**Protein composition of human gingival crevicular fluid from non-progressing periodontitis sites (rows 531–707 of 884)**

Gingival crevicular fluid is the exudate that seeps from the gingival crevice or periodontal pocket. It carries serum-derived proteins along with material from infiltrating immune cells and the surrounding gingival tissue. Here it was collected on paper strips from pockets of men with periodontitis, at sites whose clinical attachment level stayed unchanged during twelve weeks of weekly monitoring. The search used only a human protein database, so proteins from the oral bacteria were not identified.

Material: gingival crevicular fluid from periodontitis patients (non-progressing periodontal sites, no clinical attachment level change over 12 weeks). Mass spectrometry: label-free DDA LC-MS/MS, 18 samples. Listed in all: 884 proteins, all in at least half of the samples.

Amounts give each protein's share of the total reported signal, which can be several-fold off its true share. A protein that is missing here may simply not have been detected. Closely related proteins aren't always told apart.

- RPS6, Small ribosomal subunit protein eS6: 32 ppm
- IGHV3-43D, Immunoglobulin heavy variable 3-43D: 31 ppm, detected in 17 of 18
- CTBS, Di-N-acetylchitobiase: 31 ppm
- DSC2, Desmocollin-2: 31 ppm
- ANP32E, Acidic leucine-rich nuclear phosphoprotein 32 family member E: 31 ppm
- GOT1, Aspartate aminotransferase, cytoplasmic: 31 ppm, detected in 17 of 18
- STIP1, Stress-induced-phosphoprotein 1: 31 ppm
- EFHD2, EF-hand domain-containing protein D2: 31 ppm
- MYDGF, Myeloid-derived growth factor: 30 ppm, detected in 17 of 18
- PGM2, Phosphopentomutase: 30 ppm, detected in 17 of 18
- SERPINF2, Alpha-2-antiplasmin: 30 ppm
- CPB2, Carboxypeptidase B2: 30 ppm
- CPNE1, Copine-1: 29 ppm, detected in 17 of 18
- CFD, Complement factor D: 29 ppm
- KLK6, Kallikrein-6: 29 ppm
- SUB1, Activated RNA polymerase II transcriptional coactivator p15: 29 ppm
- ACTN2, Alpha-actinin-2: 29 ppm, detected in 15 of 18
- HNRNPU, Heterogeneous nuclear ribonucleoprotein U: 29 ppm
- RPE, Ribulose-phosphate 3-epimerase: 29 ppm
- ELOB, Elongin-B: 29 ppm
- RNPEP, Aminopeptidase B: 29 ppm
- AKR1B10, Aldo-keto reductase family 1 member B10: 28 ppm
- SSB, Lupus La protein: 28 ppm, detected in 17 of 18
- IGKV2-29, Immunoglobulin kappa variable 2-29: 28 ppm, detected in 17 of 18
- NUTF2, Nuclear transport factor 2: 28 ppm
- FSCN1, Fascin: 28 ppm
- EEF1B2, Elongation factor 1-beta: 28 ppm, detected in 17 of 18
- SERPINA6, Corticosteroid-binding globulin: 28 ppm, detected in 16 of 18
- DPP3, Dipeptidyl peptidase 3: 28 ppm, detected in 17 of 18
- SNRPD3, Small nuclear ribonucleoprotein Sm D3: 28 ppm
- YWHAH, 14-3-3 protein eta: 28 ppm
- HINT1, Adenosine 5'-monophosphoramidase HINT1: 28 ppm, detected in 16 of 18
- UBE2I, SUMO-conjugating enzyme UBC9: 28 ppm, detected in 17 of 18
- CA3, Carbonic anhydrase 3: 28 ppm
- HARS1, Histidine--tRNA ligase, cytoplasmic: 27 ppm
- RAB1A, Ras-related protein Rab-1A: 27 ppm
- PGM1, Phosphoglucomutase-1: 27 ppm
- PTX3, Pentraxin-related protein PTX3: 27 ppm, detected in 16 of 18
- DDB1, DNA damage-binding protein 1: 27 ppm
- CPNE3, Copine-3: 27 ppm, detected in 17 of 18
- RPS3, Small ribosomal subunit protein uS3: 27 ppm
- IMPA1, Inositol monophosphatase 1: 27 ppm
- DSG1, Desmoglein-1: 26 ppm
- PCMT1, Protein-L-isoaspartate(D-aspartate) O-methyltransferase: 26 ppm
- ESD, S-formylglutathione hydrolase: 26 ppm
- ATP6V1A, V-type proton ATPase catalytic subunit A: 26 ppm, detected in 17 of 18
- PFDN2, Prefoldin subunit 2: 26 ppm
- NEDD8, Ubiquitin-like protein NEDD8: 26 ppm
- PSPH, Phosphoserine phosphatase: 25 ppm, detected in 17 of 18
- IGHV3-64D, Immunoglobulin heavy variable 3-64D: 25 ppm
- PON1, Serum paraoxonase/arylesterase 1: 25 ppm
- SERPINA7, Thyroxine-binding globulin: 25 ppm
- IGHV3-38, Probable non-functional immunoglobulin heavy variable 3-38: 24 ppm
- H2AZ2, Histone H2A.V: 24 ppm, detected in 17 of 18
- CKB, Creatine kinase B-type: 24 ppm
- CPN1, Carboxypeptidase N catalytic chain: 24 ppm
- UBE2V1, Ubiquitin-conjugating enzyme E2 variant 1: 24 ppm, detected in 17 of 18
- NAGK, N-acetyl-D-glucosamine kinase: 24 ppm
- BPGM, Bisphosphoglycerate mutase: 24 ppm
- UNC13D, Protein unc-13 homolog D: 24 ppm, detected in 15 of 18
- RANBP1, Ran-specific GTPase-activating protein: 24 ppm, detected in 17 of 18
- SARS1, Serine--tRNA ligase, cytoplasmic: 24 ppm
- PLIN3, Perilipin-3: 23 ppm
- BIN2, Bridging integrator 2: 23 ppm, detected in 17 of 18
- CORO1B, Coronin-1B: 23 ppm, detected in 17 of 18
- CPPED1, Serine/threonine-protein phosphatase CPPED1: 23 ppm
- PRKCD, Protein kinase C delta type: 23 ppm
- DBI, Acyl-CoA-binding protein: 23 ppm, detected in 17 of 18
- RPS28, Small ribosomal subunit protein eS28: 23 ppm
- ECH1, Delta(3,5)-Delta(2,4)-dienoyl-CoA isomerase, mitochondrial: 23 ppm
- C1RL, Complement C1r subcomponent-like protein: 23 ppm
- SND1, Staphylococcal nuclease domain-containing protein 1: 23 ppm
- SET, Protein SET: 22 ppm
- APOBR, Apolipoprotein B receptor: 22 ppm, detected in 16 of 18
- XRCC5, X-ray repair cross-complementing protein 5: 22 ppm
- YWHAQ, 14-3-3 protein theta: 22 ppm, detected in 15 of 18
- DCTN2, Dynactin subunit 2: 22 ppm
- MYH7, Myosin-7: 22 ppm, detected in 16 of 18
- DSTN, Destrin: 22 ppm
- H1-0, Histone H1.0: 22 ppm, detected in 13 of 18
- HNRNPL, Heterogeneous nuclear ribonucleoprotein L: 22 ppm
- PA2G4, Proliferation-associated protein 2G4: 22 ppm
- MPST, 3-mercaptopyruvate sulfurtransferase: 21 ppm, detected in 17 of 18
- NSFL1C, NSFL1 cofactor p47: 21 ppm, detected in 16 of 18
- RAB14, Ras-related protein Rab-14: 21 ppm
- SRSF3, Serine/arginine-rich splicing factor 3: 21 ppm, detected in 14 of 18
- LAMP1, Lysosome-associated membrane glycoprotein 1: 21 ppm
- CNDP2, Cytosolic non-specific dipeptidase: 21 ppm
- HNRNPA3, Heterogeneous nuclear ribonucleoprotein A3: 21 ppm, detected in 16 of 18
- ERH, Enhancer of rudimentary homolog: 21 ppm, detected in 17 of 18
- STX7, Syntaxin-7: 21 ppm
- RAB18, Ras-related protein Rab-18: 21 ppm
- ALYREF, THO complex subunit 4: 21 ppm, detected in 15 of 18
- WAS, Actin nucleation-promoting factor WAS: 20 ppm
- ATOX1, Copper transport protein ATOX1: 20 ppm, detected in 15 of 18
- PAFAH1B2, Platelet-activating factor acetylhydrolase IB subunit alpha2: 20 ppm
- UGP2, UTP--glucose-1-phosphate uridylyltransferase: 20 ppm
- RALB, Ras-related protein Ral-B: 20 ppm
- ARF3, ADP-ribosylation factor 3: 20 ppm, detected in 15 of 18
- HNRNPAB, Heterogeneous nuclear ribonucleoprotein A/B: 20 ppm
- GAA, Lysosomal alpha-glucosidase: 20 ppm
- SMR3B, Submaxillary gland androgen-regulated protein 3B: 20 ppm
- LSM4, U6 snRNA-associated Sm-like protein LSm4: 20 ppm
- FABP5P3, Putative fatty acid-binding protein 5-like protein 3: 20 ppm, detected in 16 of 18
- DDX39B, Spliceosome RNA helicase DDX39B: 20 ppm
- PFDN6, Prefoldin subunit 6: 20 ppm, detected in 17 of 18
- NPEPPS, Puromycin-sensitive aminopeptidase: 19 ppm, detected in 17 of 18
- GCLM, Glutamate--cysteine ligase regulatory subunit: 19 ppm
- XRCC6, X-ray repair cross-complementing protein 6: 19 ppm
- PSMB3, Proteasome subunit beta type-3: 19 ppm
- QPCT, Glutaminyl-peptide cyclotransferase: 19 ppm
- ENSG00000281759, Ig-like domain-containing protein: 19 ppm, detected in 16 of 18
- LSP1, Lymphocyte-specific protein 1: 19 ppm, detected in 16 of 18
- SPTA1, Spectrin alpha chain, erythrocytic 1: 19 ppm
- DOK3, Docking protein 3: 19 ppm
- LAMTOR3, Ragulator complex protein LAMTOR3: 19 ppm, detected in 17 of 18
- EIF6, Eukaryotic translation initiation factor 6: 18 ppm, detected in 17 of 18
- IGLV1-40, Immunoglobulin lambda variable 1-40: 18 ppm, detected in 17 of 18
- LGALS1, Galectin-1: 18 ppm
- TUBA4A, Tubulin alpha-4A chain: 18 ppm
- MAPK14, Mitogen-activated protein kinase 14: 18 ppm, detected in 16 of 18
- UBE2D3, Ubiquitin-conjugating enzyme E2 D3: 18 ppm, detected in 17 of 18
- GRHPR, Glyoxylate reductase/hydroxypyruvate reductase: 17 ppm
- PPBP, Platelet basic protein: 17 ppm, detected in 17 of 18
- FCN1, Ficolin-1: 17 ppm, detected in 17 of 18
- PRCP, Lysosomal Pro-X carboxypeptidase: 17 ppm
- CNPY3, Protein canopy homolog 3: 17 ppm, detected in 15 of 18
- CASP3, Caspase-3: 17 ppm, detected in 17 of 18
- HNRNPUL1, Heterogeneous nuclear ribonucleoprotein U-like protein 1: 17 ppm
- WIPF1, WAS/WASL-interacting protein family member 1: 17 ppm, detected in 17 of 18
- SKAP2, Src kinase-associated phosphoprotein 2: 16 ppm, detected in 17 of 18
- MANF, Mesencephalic astrocyte-derived neurotrophic factor: 16 ppm
- SERPINB3, Serpin B3: 16 ppm
- LAP3, Cytosol aminopeptidase: 16 ppm
- DPYSL2, Dihydropyrimidinase-related protein 2: 16 ppm, detected in 17 of 18
- KCTD12, BTB/POZ domain-containing protein KCTD12: 16 ppm
- SNRPB, Small nuclear ribonucleoprotein-associated proteins B and B': 16 ppm
- EIF2S1, Eukaryotic translation initiation factor 2 subunit 1: 16 ppm, detected in 17 of 18
- IGHV3-72, Immunoglobulin heavy variable 3-72: 15 ppm, detected in 16 of 18
- LAMP2, Lysosome-associated membrane glycoprotein 2: 15 ppm, detected in 16 of 18
- GUSB, Beta-glucuronidase: 15 ppm
- KLK1, Kallikrein-1: 15 ppm, detected in 14 of 18
- IL36A, Interleukin-36 alpha: 15 ppm, detected in 17 of 18
- APOC1, Apolipoprotein C-I: 15 ppm, detected in 15 of 18
- OLR1, Oxidized low-density lipoprotein receptor 1: 15 ppm, detected in 17 of 18
- VAPA, Vesicle-associated membrane protein-associated protein A: 15 ppm
- CCT2, T-complex protein 1 subunit beta: 15 ppm, detected in 17 of 18
- ME2, NAD-dependent malic enzyme, mitochondrial: 15 ppm
- SPINK5, Serine protease inhibitor Kazal-type 5: 15 ppm, detected in 16 of 18
- PTGR1, Prostaglandin reductase 1: 15 ppm, detected in 17 of 18
- ARCN1, Coatomer subunit delta: 15 ppm, detected in 17 of 18
- RPS21, Small ribosomal subunit protein eS21: 15 ppm, detected in 13 of 18
- TSN, Translin: 15 ppm, detected in 17 of 18
- MYO1F, Unconventional myosin-If: 15 ppm, detected in 16 of 18
- C1QBP, Complement component 1 Q subcomponent-binding protein, mitochondrial: 15 ppm
- HNRNPH1, Heterogeneous nuclear ribonucleoprotein H: 15 ppm
- CARHSP1, Calcium-regulated heat-stable protein 1: 14 ppm, detected in 16 of 18
- HSPH1, Heat shock protein 105 kDa: 14 ppm
- TPD52L2, Tumor protein D54: 14 ppm, detected in 17 of 18
- HSP90AB4P, Putative heat shock protein HSP 90-beta 4: 14 ppm, detected in 16 of 18
- HNRNPF, Heterogeneous nuclear ribonucleoprotein F: 13 ppm
- EIF2S3, Eukaryotic translation initiation factor 2 subunit 3: 13 ppm, detected in 16 of 18
- F11, Coagulation factor XI: 13 ppm, detected in 16 of 18
- CST5, Cystatin-D: 13 ppm, detected in 17 of 18
- AK1, Adenylate kinase isoenzyme 1: 13 ppm
- NSF, Vesicle-fusing ATPase: 13 ppm, detected in 16 of 18
- ATP5F1A, ATP synthase F(1) complex subunit alpha, mitochondrial: 13 ppm, detected in 15 of 18
- HABP2, Factor VII-activating protease: 13 ppm, detected in 15 of 18
- RAC1, Ras-related C3 botulinum toxin substrate 1: 13 ppm, detected in 15 of 18
- SERPINB13, Serpin B13: 13 ppm
- RPSA, Small ribosomal subunit protein uS2: 13 ppm, detected in 15 of 18
- MSRA, Mitochondrial peptide methionine sulfoxide reductase: 13 ppm
- ANPEP, Aminopeptidase N: 12 ppm
- CNPY2, Protein canopy homolog 2: 12 ppm, detected in 17 of 18
- UROD, Uroporphyrinogen decarboxylase: 12 ppm, detected in 16 of 18
- LEG1, Protein LEG1 homolog: 12 ppm, detected in 14 of 18
- LYN, Tyrosine-protein kinase Lyn: 12 ppm, detected in 17 of 18